## Bacteroides thetaiotaomicron Levanase (2,6-beta-D-fructofuranosidase) (BT_1765) [Q8A6W1]

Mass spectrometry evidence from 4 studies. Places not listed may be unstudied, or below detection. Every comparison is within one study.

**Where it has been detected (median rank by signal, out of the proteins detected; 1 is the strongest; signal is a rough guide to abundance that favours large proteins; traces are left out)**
  cultured cells [#1300 of 2000 (3 studies, 440 to 1300)]

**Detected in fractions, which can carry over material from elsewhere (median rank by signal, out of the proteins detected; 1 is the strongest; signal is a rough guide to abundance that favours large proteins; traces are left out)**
  cultured cells, membranes [#160 of 3200 (1 study)]

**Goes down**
  Bacteroides thetaiotaomicron grown anaerobically in mGAM medium; co-culture with Agathobacter rectalis vs mono-culture: 4.6-fold (n=4)
  whole cells of Bacteroides thetaiotaomicron VPI-5482; rokA (glucokinase) deletion vs wild type: 1.7-fold (n=5)